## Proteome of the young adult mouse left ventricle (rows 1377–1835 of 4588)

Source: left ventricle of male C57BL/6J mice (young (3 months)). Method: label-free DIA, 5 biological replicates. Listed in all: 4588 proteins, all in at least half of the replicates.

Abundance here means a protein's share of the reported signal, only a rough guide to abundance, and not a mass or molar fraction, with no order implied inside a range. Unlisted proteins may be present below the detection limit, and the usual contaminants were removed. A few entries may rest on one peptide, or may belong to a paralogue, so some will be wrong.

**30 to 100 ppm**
Mth938 domain-containing protein (Aamdc)
ATP-binding cassette sub-family C member 9 (Abcc9)
ATP-binding cassette sub-family F member 1 (Abcf1)
Armadillo repeat-containing protein 1 (Armc1)
V-type proton ATPase catalytic subunit A (Atp6v1a)
Calmodulin-1 (Calm1/Calm2/Calm3)
Calcium/calmodulin-dependent protein kinase type II subunit gamma (Camk2g)
Mitochondrial potassium channel (Ccdc51)
Cerebral dopamine neurotrophic factor (Cdnf)
Complement factor H (Cfh)
Clathrin interactor 1 (Clint1)
Calponin-3 (Cnn3)
COP9 signalosome complex subunit 3 (Cops3)
C-terminal-binding protein 1 (Ctbp1)
Catenin beta-1 (Ctnnb1)
Cullin-5 (Cul5)
UPF0462 protein C4orf33 homolog (D3Ertd751e)
Dynactin subunit 3 (Dctn3)
Density-regulated protein (Denr)
Dynamin-3 (Dnm3)
Eukaryotic translation initiation factor 2A (Eif2a)
Eukaryotic translation initiation factor 3 subunit J-A (Eif3j1/Eif3j2)
Phenylalanine--tRNA ligase beta subunit (Farsb)
Ras GTPase-activating protein-binding protein 1 (G3bp1)
Galactokinase (Galk1)
FAD-linked sulfhydryl oxidase ALR (Gfer)
Heterogeneous nuclear ribonucleoproteins C1/C2 (Hnrnpc)
Heterogeneous nuclear ribonucleoprotein H (Hnrnph1)
Iron-sulfur cluster co-chaperone protein HscB (Hscb)
Heat shock 70 kDa protein 1B (Hspa1b)
Hsp70-binding protein 1 (Hspbp1)
Heat shock protein 105 kDa (Hsph1)
Hypoxia up-regulated protein 1 (Hyou1)
Inter-alpha-trypsin inhibitor heavy chain H2 (Itih2)
KN motif and ankyrin repeat domain-containing protein 2 (Kank2)
KH domain-containing, RNA-binding, signal transduction-associated protein 1 (Khdrbs1)
Importin subunit alpha-7 (Kpna6)
Probable D-lactate dehydrogenase, mitochondrial (Ldhd)
Leucine-rich repeat-containing protein 10 (Lrrc10)
Mitogen-activated protein kinase 14 (Mapk14)
Methionine adenosyltransferase 2 subunit beta (Mat2b)
Methylthioribose-1-phosphate isomerase (Mri1)
Protein LYRIC (Mtdh)
Transcription termination factor 2, mitochondrial (Mterf2)
C-1-tetrahydrofolate synthase, cytoplasmic (Mthfd1)
Myocardial zonula adherens protein (Myzap)
N-alpha-acetyltransferase 15, NatA auxiliary subunit (Naa15)
BOS complex subunit NCLN (Ncln)
Nuclear factor 1 B-type (Nfib)
Probable aminopeptidase NPEPL1 (Npepl1)
Iron-sulfur cluster transfer protein NUBPL (Nubpl)
Nuclear pore complex protein Nup155 (Nup155)
Osteoclast-stimulating factor 1 (Ostf1)
Choline-phosphate cytidylyltransferase A (Pcyt1a)
Xaa-Pro dipeptidase (Pepd)
Phospholipid phosphatase 3 (Plpp3)
Pyridoxine-5'-phosphate oxidase (Pnpo)
Serine/threonine-protein phosphatase PP1-gamma catalytic subunit (Ppp1cc)
5'-AMP-activated protein kinase subunit gamma-1 (Prkag1)
Ribose-phosphate pyrophosphokinase 1 (Prps1)
26S proteasome non-ATPase regulatory subunit 4 (Psmd4)
Serine/threonine-protein phosphatase 2A activator (Ptpa)
Ras-interacting protein 1 (Rasip1)
Retinol dehydrogenase 13 (Rdh13)
Ras-related protein R-Ras2 (Rras2)
Ribosome-binding protein 1 (Rrbp1)
RuvB-like 2 (Ruvbl2)
Protein S100-A10 (S100a10)
Scaffold attachment factor B1 (Safb)
Protein transport protein Sec31A (Sec31a)
Proton-coupled zinc antiporter SLC30A9, mitochondrial (Slc30a9)
Metalloreductase STEAP3 (Steap3)
Stomatin (Stom)
Serine-threonine kinase receptor-associated protein (Strap)
Syntaxin-4 (Stx4)
Sulfite oxidase, mitochondrial (Suox)
Synaptopodin-2 (Synpo2)
TAR DNA-binding protein 43 (Tardbp)
Threonine--tRNA ligase, mitochondrial (Tars2)
Tubulin-folding cofactor B (Tbcb)
Very-long-chain enoyl-CoA reductase (Tecr)
Transferrin receptor protein 1 (Tfrc)
Mitochondrial import inner membrane translocase subunit Tim23 (Timm23)
Tubulointerstitial nephritis antigen-like (Tinagl1)
Transmembrane emp24 domain-containing protein 4 (Tmed4)
Transmembrane protein 43 (Tmem43)
Protein disulfide-isomerase TMX3 (Tmx3)
Trafficking protein particle complex subunit 6B (Trappc6b)
Cdc42-interacting protein 4 (Trip10)
NEDD8-activating enzyme E1 catalytic subunit (Uba3)
Ubiquitin-like protein 4A (Ubl4a)
Ubiquitin recognition factor in ER-associated degradation protein 1 (Ufd1)
Vitronectin (Vtn)
Xaa-Pro aminopeptidase 3 (Xpnpep3)

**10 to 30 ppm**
Alanine--tRNA ligase, cytoplasmic (Aars1)
4-aminobutyrate aminotransferase, mitochondrial (Abat)
Palmitoyl-protein thioesterase ABHD10, mitochondrial (Abhd10)
Alpha-adducin (Add1)
2-aminoethanethiol dioxygenase (Ado)
ADP-ribosylhydrolase ARH1 (Adprh)
Mitochondrial inner membrane m-AAA protease component AFG3L1 (Afg3l1)
Afamin (Afm)
1-acyl-sn-glycerol-3-phosphate acyltransferase beta (Agpat2)
Aminoacyl tRNA synthase complex-interacting multifunctional protein 2 (Aimp2)
5-aminolevulinate synthase, non-specific, mitochondrial (Alas1)
Aldehyde dehydrogenase family 3 member A2 (Aldh3a2)
Alpha-aminoadipic semialdehyde dehydrogenase (Aldh7a1)
Protein AMBP (Ambp)
AMP deaminase 3 (Ampd3)
Ankyrin repeat and SAM domain-containing protein 1A (Anks1a)
Annexin A1 (Anxa1)
Amine oxidase [copper-containing] 3 (Aoc3)
AP-3 complex subunit beta-1 (Ap3b1)
DNA repair nuclease/redox regulator APEX1 (Apex1)
C->U-editing enzyme APOBEC-2 (Apobec2)
Apolipoprotein E (Apoe)
Adenine phosphoribosyltransferase (Aprt)
Coatomer subunit delta (Arcn1)
ADP-ribosylation factor 6 (Arf6)
Rho guanine nucleotide exchange factor 7 (Arhgef7)
ADP-ribosylation factor-like protein 1 (Arl1)
ADP-ribosylation factor-like protein 3 (Arl3)
Acid ceramidase (Asah1)
Ankyrin repeat and SOCS box protein 2 (Asb2)
Sodium/potassium-transporting ATPase subunit beta-3 (Atp1b3)
V-type proton ATPase 116 kDa subunit a 1 (Atp6v0a1)
V-type proton ATPase subunit B, brain isoform (Atp6v1b2)
V-type proton ATPase subunit G 1 (Atp6v1g1)
BAG family molecular chaperone regulator 3 (Bag3)
Large proline-rich protein BAG6 (Bag6)
Mitochondrial chaperone BCS1 (Bcs1l)
Flavin reductase (NADPH) (Blvrb)
Vesicle transport protein SEC20 (Bnip1)
BPI fold-containing family A member 3 (Bpifa3)
Vomeromodulin (Bpifb9a)
Mitotic checkpoint protein BUB3 (Bub3)
eIF5-mimic protein 2 (Bzw1)
Calcyclin-binding protein (Cacybp)
Calpain-8 (Capn8)
Caprin-1 (Caprin1)
Caspase recruitment domain-containing protein 19 (Card19)
Carnosine N-methyltransferase (Carnmt1)
Coiled-coil domain-containing protein 127 (Ccdc127)
Leukocyte surface antigen CD47 (Cd47)
Complement component C1q receptor (Cd93)
Cadherin-5 (Cdh5)
Phosphatidate cytidylyltransferase 2 (Cds2)
Complement factor B (Cfb)
Coiled-coil-helix-coiled-coil-helix domain-containing protein 7 (Chchd7)
Calcineurin B homologous protein 1 (Chp1)
CDGSH iron-sulfur domain-containing protein 2 (Cisd2)
Cytoskeleton-associated protein 4 (Ckap4)
CLIP-associating protein 1 (Clasp1)
Chloride intracellular channel protein 1 (Clic1)
COX assembly mitochondrial protein homolog (Cmc1)
COX assembly mitochondrial protein 2 homolog (Cmc2)
Cardiomyopathy-associated protein 5 (Cmya5)
Cordon-bleu protein-like 1 (Cobll1)
Coatomer subunit beta (Copb1)
Coatomer subunit beta' (Copb2)
COP9 signalosome complex subunit 6 (Cops6)
COP9 signalosome complex subunit 7a (Cops7a)
Coatomer subunit zeta-1 (Copz1)
Coronin-1B (Coro1b)
Coronin-1C (Coro1c)
Cytochrome c oxidase assembly protein COX16 homolog, mitochondrial (Cox16)
Copine-1 (Cpne1)
Oxygen-dependent coproporphyrinogen-III oxidase, mitochondrial (Cpox)
Casein kinase I isoform alpha (Csnk1a1)
Chondroitin sulfate proteoglycan 4 (Cspg4)
Cystatin-C (Cst3)
Catenin delta-1 (Ctnnd1)
CTP synthase 1 (Ctps1)
Dipeptidyl peptidase 1 (Ctsc)
Cullin-1 (Cul1)
Cullin-2 (Cul2)
Cullin-3 (Cul3)
Copper homeostasis protein cutC homolog (Cutc)
Aspartate--tRNA ligase, mitochondrial (Dars2)
Drebrin-like protein (Dbnl)
Putative hydrolase DDAH2 (Ddah2)
Phospholipase DDHD1 (Ddhd1)
ATP-dependent RNA helicase DDX19A (Ddx19a)
Protein DEK (Dek)
Derlin-1 (Derl1)
DnaJ homolog subfamily C member 28 (Dnajc28)
DnaJ homolog subfamily C member 30, mitochondrial (Dnajc30)
Dynamin-1 (Dnm1)
Dipeptidyl peptidase 3 (Dpp3)
Dermatopontin (Dpt)
Dihydropyrimidinase-related protein 3 (Dpysl3)
Developmentally-regulated GTP-binding protein 2 (Drg2)
Desmocollin-2 (Dsc2)
Dystonin (Dst)
Thymidylate kinase (Dtymk)
Cytoplasmic dynein 1 intermediate chain 2 (Dync1i2)
Cytoplasmic dynein 1 light intermediate chain 2 (Dync1li2)
Proteasome adapter and scaffold protein ECM29 (Ecpas)
Eukaryotic translation initiation factor 1 (Eif1)
Eukaryotic translation initiation factor 2 subunit 2 (Eif2s2)
Eukaryotic translation initiation factor 3 subunit I (Eif3i)
Eukaryotic translation initiation factor 3 subunit M (Eif3m)
Eukaryotic translation initiation factor 4 gamma 2 (Eif4g2)
Eukaryotic translation initiation factor 5 (Eif5)
ER membrane protein complex subunit 2 (Emc2)
ER membrane protein complex subunit 4 (Emc4)
ER membrane protein complex subunit 6 (Emc6)
Emerin (Emd)
Endoglin (Eng)
Protein 4.1 (Epb41)
Band 4.1-like protein 2 (Epb41l2)
Endoplasmic reticulum aminopeptidase 1 (Erap1)
Erlin-2 (Erlin2)
Extended synaptotagmin-1 (Esyt1)
Junctional adhesion molecule A (F11r)
FAS-associated factor 1 (Faf1)
Protein FAM98A (Fam98a)
Protein FAM98B (Fam98b)
Phenylalanine--tRNA ligase, mitochondrial (Fars2)
Phenylalanine--tRNA ligase alpha subunit (Farsa)
Filamin-binding LIM protein 1 (Fblim1)
F-box only protein 40 (Fbxo40)
NADPH:adrenodoxin oxidoreductase, mitochondrial (Fdxr)
FH1/FH2 domain-containing protein 3 (Fhod3)
Mitochondrial fission 1 protein (Fis1)
Filamin-B (Flnb)
Flotillin-2 (Flot2)
Flavin-containing monooxygenase 1 (Fmo1)
Far upstream element-binding protein 1 (Fubp1)
FYVE and coiled-coil domain-containing protein 1 (Fyco1)
Ras GTPase-activating protein-binding protein 2 (G3bp2)
Neutral alpha-glucosidase AB (Ganab)
Guanylate-binding protein 2 (Gbp2)
Guanine deaminase (Gda)
Golgi to ER traffic protein 4 homolog (Get4)
Ribosome-releasing factor 2, mitochondrial (Gfm2)
GDP-L-fucose synthase (Gfus)
Glutaminase kidney isoform, mitochondrial (Gls)
Guanine nucleotide-binding protein G(I)/G(S)/G(T) subunit beta-3 (Gnb3)
Glucosamine-6-phosphate deaminase 1 (Gnpda1)
Glycerol-3-phosphate acyltransferase 1, mitochondrial (Gpam)
Growth factor receptor-bound protein 14 (Grb14)
G-rich sequence factor 1 (Grsf1)
Glycogen synthase kinase-3 beta (Gsk3b)
Translation factor Guf1, mitochondrial (Guf1)
H-2 class I histocompatibility antigen, D-B alpha chain (H2-D1)
Probable E3 ubiquitin-protein ligase HERC4 (Herc4)
Histamine N-methyltransferase (Hnmt)
Heterogeneous nuclear ribonucleoprotein D-like (Hnrnpdl)
Heterogeneous nuclear ribonucleoprotein F (Hnrnpf)
Estradiol 17-beta-dehydrogenase 11 (Hsd17b11)
Heat shock-related 70 kDa protein 2 (Hspa2)
Heat shock 70 kDa protein 4L (Hspa4l)
E3 ubiquitin-protein ligase HUWE1 (Huwe1)
Immunoglobulin-binding protein 1 (Igbp1)
Interferon-inducible GTPase 1 (Iigp1)
Interleukin enhancer-binding factor 2 (Ilf2)
Interleukin enhancer-binding factor 3 (Ilf3)
Inhibitor of carbonic anhydrase (Inhca)
Inositol polyphosphate 1-phosphatase (Inpp1)
Inositol polyphosphate-5-phosphatase A (Inpp5a)
Ras GTPase-activating-like protein IQGAP1 (Iqgap1)
Ubiquitin-like protein ISG15 (Isg15)
Integrin alpha-6 (Itga6)
Inter alpha-trypsin inhibitor, heavy chain 4 (Itih4)
Lysine-specific histone demethylase 1A (Kdm1a)
Far upstream element-binding protein 2 (Khsrp)
Kelch-like protein 40 (Klhl40)
Serine beta-lactamase-like protein LACTB, mitochondrial (Lactb)
Lipid droplet-associated hydrolase (Ldah)
Phospholysine phosphohistidine inorganic pyrophosphate phosphatase (Lhpp)
Lipoyl synthase, mitochondrial (Lias)
Protein lin-7 homolog C (Lin7c)
LIM and cysteine-rich domains protein 1 (Lmcd1)
Lipoma-preferred partner homolog (Lpp)
Alpha-2-macroglobulin receptor-associated protein (Lrpap1)
U6 snRNA-associated Sm-like protein LSm8 (Lsm8)
LYR motif-containing protein 9 (Lyrm9)
Cation-dependent mannose-6-phosphate receptor (M6pr)
Mesencephalic astrocyte-derived neurotrophic factor (Manf)
Amine oxidase [flavin-containing] A (Maoa)
Dual specificity mitogen-activated protein kinase kinase 1 (Map2k1)
Mitogen-activated protein kinase 3 (Mapk3)
MAP kinase-activated protein kinase 2 (Mapkapk2)
Methionine--tRNA ligase, cytoplasmic (Mars1)
S-adenosylmethionine synthase isoform type-2 (Mat2a)
Matrin-3 (Matr3)
Cell surface glycoprotein MUC18 (Mcam)
Malonyl-CoA-acyl carrier protein transacylase, mitochondrial (Mcat)
Mitochondrial calcium uniporter regulator 1 (Mcur1)
LRP chaperone MESD (Mesd)
Mitochondrial fission factor (Mff)
Mitofusin-2 (Mfn2)
Myeloid leukemia factor 1 (Mlf1)
Motile sperm domain-containing protein 1 (Mospd1)
Large ribosomal subunit protein uL1m (Mrpl1)
Large ribosomal subunit protein uL13m (Mrpl13)
Large ribosomal subunit protein uL16m (Mrpl16)
Large ribosomal subunit protein bL19m (Mrpl19)
Large ribosomal subunit protein uL24m (Mrpl24)
Large ribosomal subunit protein uL3m (Mrpl3)
Large ribosomal subunit protein mL43 (Mrpl43)
Large ribosomal subunit protein mL50 (Mrpl50)
Large ribosomal subunit protein mL62 (Mrpl58)
Small ribosomal subunit protein uS17m (Mrps17)
Large ribosomal subunit protein mL66 (Mrps18a)
Small ribosomal subunit protein mS35 (Mrps35)
Small ribosomal subunit protein uS9m (Mrps9)
Methionine-R-sulfoxide reductase B2, mitochondrial (Msrb2)
Translation initiation factor IF-2, mitochondrial (Mtif2)
Myosin light chain 1/3, skeletal muscle isoform (Myl1)
N-acetylated-alpha-linked acidic dipeptidase 2 (Naalad2)
Nicotinate phosphoribosyltransferase (Naprt)
NADH dehydrogenase [ubiquinone] 1 alpha subcomplex assembly factor 2 (Ndufaf2)
Arginine-hydroxylase NDUFAF5, mitochondrial (Ndufaf5)
NADH dehydrogenase (ubiquinone) complex I, assembly factor 6 (Ndufaf6)
NHL repeat-containing protein 2 (Nhlrc2)
Nidogen-2 (Nid2)
Nucleoside diphosphate kinase 3 (Nme3)
Nucleolar protein 3 (Nol3)
Non-POU domain-containing octamer-binding protein (Nono)
Nuclear protein localization protein 4 homolog (Nploc4)
Nucleophosmin (Npm1)
Cytosolic 5'-nucleotidase 1A (Nt5c1a)
Cytosolic purine 5'-nucleotidase (Nt5c2)
5'-nucleotidase domain-containing protein 3 (Nt5dc3)
NAD(P)H pyrophosphatase NUDT13, mitochondrial (Nudt13)
Acyl-coenzyme A diphosphatase NUDT19 (Nudt19)
Diphosphoinositol polyphosphate phosphohydrolase 2 (Nudt4)
Mimecan (Ogn)
Oxysterol-binding protein 1 (Osbp)
Serine/threonine-protein kinase PAK 2 (Pak2)
Protein PALS2 (Pals2)
Mitochondrial import inner membrane translocase subunit TIM16 (Pam16)
4'-phosphopantetheine phosphatase (Pank4)
Papilin (Papln)
Ethanolamine-phosphate cytidylyltransferase (Pcyt2)
Programmed cell death protein 10 (Pdcd10)
PDZ and LIM domain protein 7 (Pdlim7)
Pyridoxal kinase (Pdxk)
Peroxisomal biogenesis factor 19 (Pex19)
Phosphopentomutase (Pgm2)
Membrane-associated progesterone receptor component 2 (Pgrmc2)
Phosphoethanolamine/phosphocholine phosphatase (Phospho1)
Phytanoyl-CoA dioxygenase, peroxisomal (Phyh)
Phytanoyl-CoA dioxygenase domain-containing protein 1 (Phyhd1)
Phosphatidylinositol 4-kinase alpha (Pi4ka)
Phospholipase A and acyltransferase 3 (Plaat3)
1-phosphatidylinositol 4,5-bisphosphate phosphodiesterase delta-1 (Plcd1)
Perilipin-5 (Plin5)
Phosphomannomutase 2 (Pmm2)
Popeye domain-containing protein 1 (Popdc1)
Protoporphyrinogen oxidase (Ppox)
Protein phosphatase 1 regulatory subunit 12A (Ppp1r12a)
Prolyl endopeptidase-like (Prepl)
Glucosidase 2 subunit beta (Prkcsh)
Prolactin-8A9 (Prl8a9)
Protein arginine N-methyltransferase 1 (Prmt1)
Proline dehydrogenase 1, mitochondrial (Prodh)
Peroxiredoxin-like 2A (Prxl2a)
Prosaposin (Psap)
26S proteasome non-ATPase regulatory subunit 9 (Psmd9)
Proteasome inhibitor PI31 subunit (Psmf1)
Polypyrimidine tract-binding protein 1 (Ptbp1)
6-pyruvoyl tetrahydrobiopterin synthase (Pts)
KH domain-containing RNA-binding protein QKI (Qki)
Queuosine 5'-phosphate N-glycosylase/hydrolase (QNG1)
Ras-related protein Rab-22A (Rab22a)
Ras-related protein Rab-5B (Rab5b)
Geranylgeranyl transferase type-2 subunit beta (Rabggtb)
UV excision repair protein RAD23 homolog B (Rad23b)
Ras-related protein Rap-2b (Rap2b)
Regulator of chromosome condensation (Rcc1)
Receptor expression-enhancing protein 5 (Reep5)
Rho-related GTP-binding protein RhoB (Rhob)
Rab-interacting lysosomal protein (Rilp)
RAB7A-interacting MON1-CCZ1 complex subunit 1 (Rimoc1)
Large ribosomal subunit protein eL28 (Rpl28)
Large ribosomal subunit protein uL3 (Rpl3)
Large ribosomal subunit protein eL31 (Rpl31)
Small ribosomal subunit protein eS27-like (Rps27l)
Ras-related GTP-binding protein A (Rraga)
RNA transcription, translation and transport factor protein (RTRAF)
RuvB-like 1 (Ruvbl1)
Protein S100-A11 (S100a11)
Deoxynucleoside triphosphate triphosphohydrolase SAMHD1 (Samhd1)
Small COPII coat GTPase SAR1A (Sar1a)
Serine--tRNA ligase, cytoplasmic (Sars1)
Protein SEC13 homolog (Sec13)
Selenide, water dikinase 1 (Sephs1)
Septin-9 (Septin9)
Plasminogen activator inhibitor 2, macrophage (Serpinb2)
Small glutamine-rich tetratricopeptide repeat-containing protein alpha (Sgta)
Adapter Sh3bgrl (Sh3bgrl)
SH3 domain-binding glutamic acid-rich-like protein 3 (Sh3bgrl3)
Endophilin-B1 (Sh3glb1)
Solute carrier family 25 member 34 (Slc25a34)
Solute carrier family 35 member F6 (Slc35f6)
STE20-like serine/threonine-protein kinase (Slk)
U2 small nuclear ribonucleoprotein A' (Snrpa1)
Small nuclear ribonucleoprotein-associated protein B (Snrpb/Snrpn)
NHP2-like protein 1 (Snu13)
Sorting nexin-27 (Snx27)
Sorting nexin-3 (Snx3)
Sorting nexin-5 (Snx5)
Spectrin beta chain, erythrocytic (Sptb)
Signal recognition particle subunit SRP54 (Srp54)
Serine/arginine repetitive matrix protein 1 (Srrm1)
Signal transducer and activator of transcription 1 (Stat1)
Signal transducer and activator of transcription 5A (Stat5a)
Striatin-3 (Strn3)
Syntaxin-7 (Stx7)
Protein SGT1 homolog (Sugt1)
SUN domain-containing protein 2 (Sun2)
Surfeit locus protein 1 (Surf1)
Synaptophysin-like protein 1 (Sypl1)
Transforming acidic coiled-coil-containing protein 1 (Tacc1)
Threonine--tRNA ligase 1, cytoplasmic (Tars1)
Transforming growth factor-beta-induced protein ig-h3 (Tgfbi)
Threonine synthase-like 1 (Thnsl1)
Nucleolysin TIAR (Tial1)
Mitochondrial import inner membrane translocase subunit Tim10 B (Timm10b)
TIP41-like protein (Tiprl)
Transmembrane 9 superfamily member 3 (Tm9sf3)
Transmembrane emp24 domain-containing protein 1 (Tmed1)
Transmembrane protein 177 (Tmem177)
Transmembrane protein 223 (Tmem223)
Transmembrane protein 33 (Tmem33)
Thioredoxin-related transmembrane protein 4 (Tmx4)
Serine/threonine-protein kinase TNNI3K (Tnni3k)
Transportin-1 (Tnpo1)
Mitochondrial import receptor subunit TOM5 homolog (Tomm5)
Tropomyosin beta chain (Tpm2)
Trafficking protein particle complex subunit 3 (Trappc3)
Transcription intermediary factor 1-beta (Trim28)
Thiosulfate sulfurtransferase/rhodanese-like domain-containing protein 3 (Tstd3)
Tetratricopeptide repeat protein 19, mitochondrial (Ttc19)
Twinfilin-2 (Twf2)
Thioredoxin domain-containing protein 5 (Txndc5)
Splicing factor U2AF 65 kDa subunit (U2af2)
SUMO-conjugating enzyme UBC9 (Ube2i)
Ubiquitin carboxyl-terminal hydrolase isozyme L1 (Uchl1)
Putative mitochondrial transporter UCP3 (Ucp3)
Ubiquitin-fold modifier-conjugating enzyme 1 (Ufc1)
UDP-glucose:glycoprotein glucosyltransferase 1 (Uggt1)
Regulator of nonsense transcripts 1 (Upf1)
Uroporphyrinogen decarboxylase (Urod)
Ubiquitin carboxyl-terminal hydrolase 15 (Usp15)
Synaptic vesicle membrane protein VAT-1 homolog (Vat1)
Prefoldin subunit 3 (Vbp1)
Very low-density lipoprotein receptor (Vldlr)
Vacuolar protein sorting-associated protein 29 (Vps29)
Vacuolar protein sorting-associated protein VTA1 homolog (Vta1)
Xin actin-binding repeat-containing protein 2 (Xirp2)
Xaa-Pro aminopeptidase 1 (Xpnpep1)
Exportin-1 (Xpo1)
Tyrosine--tRNA ligase, cytoplasmic (Yars1)
Tyrosine--tRNA ligase, mitochondrial (Yars2)
Tyrosine-protein kinase Yes (Yes1)